Title: SCO2582 (Peptidase M48 domain-containing protein), Streptomyces coelicolor

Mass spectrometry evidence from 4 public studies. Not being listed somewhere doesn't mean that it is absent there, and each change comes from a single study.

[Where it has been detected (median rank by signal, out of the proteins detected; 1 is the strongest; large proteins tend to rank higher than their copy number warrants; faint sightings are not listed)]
- cultured cells; rank 370 of 1900 (4 studies, 170 to 630)

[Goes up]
- mycelium of Streptomyces coelicolor M1152 from batch fermentations; 65 h vs 33 h after inoculation (after vs before phosphate depletion): 2.2x (n=3)
- Streptomyces coelicolor colonies grown on SFM agar; strain 8H1B vs wild type: 1.5x (n=3)